# Visceral versus subcutaneous white adipose tissue lipidome in lean humans

Abdominal visceral and subcutaneous white adipose tissue from lean adults (BMI below 25) was pooled by depot and profiled by C18 reversed-phase LC-MS lipidomics with semi-absolute quantification after most of the triacylglycerol had been removed. Visceral fat surrounds the abdominal organs and drains to the liver, whereas subcutaneous fat lies under the skin. The two depots differ in metabolic behaviour and disease risk.

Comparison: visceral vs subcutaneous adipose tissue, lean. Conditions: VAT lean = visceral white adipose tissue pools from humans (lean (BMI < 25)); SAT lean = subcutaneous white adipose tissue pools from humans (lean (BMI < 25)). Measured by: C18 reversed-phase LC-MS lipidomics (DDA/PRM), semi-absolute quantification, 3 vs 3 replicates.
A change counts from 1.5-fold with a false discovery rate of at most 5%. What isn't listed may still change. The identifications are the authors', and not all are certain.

Of 473 compounds compared, 8 were higher and 1 lower in “VAT lean” than in “SAT lean”.

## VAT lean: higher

| metabolite | fold change | same direction in | q |
| --- | --- | --- | --- |
| Hex1Cer 18:1;O2/24:0;O | 11× | 2/2 | 0.04 |
| PE P-24:1_18:2 | 7.7× | 3/3 | 0.04 |
| PE P-14:0_20:4 | 5.9× | 2/2 | 0.04 |
| Hex2Cer 18:1;O2/24:1 | 5.5× | 3/3 | 0.02 |
| Hex2Cer 18:1;O2/24:2 | 4.7× | 3/3 | 0.02 |
| PE P-16:1_18:2 | 3.6× | 2/2 | 0.04 |
| Hex2Cer 18:2;O2/24:0 | 3.4× | 3/3 | 0.03 |
| Hex2Cer 18:1;O2/24:0 | 3× | 3/3 | 0.04 |

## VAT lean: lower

| compound | fold change | same direction in | q |
| --- | --- | --- | --- |
| PS 16:0_18:1 | 7.7× | 3/3 | 0.04 |

Most of the lipids higher in visceral tissue are hexosylceramides, particularly very-long-chain monohexosyl- and dihexosylceramides with 24-carbon N-acyl chains. Three plasmalogen phosphatidylethanolamines are also higher. Phosphatidylserine PS 16:0_18:1 is lower. Each depot was a single pool of donors, so the replicates are repeat analyses of that pool, not separate individuals.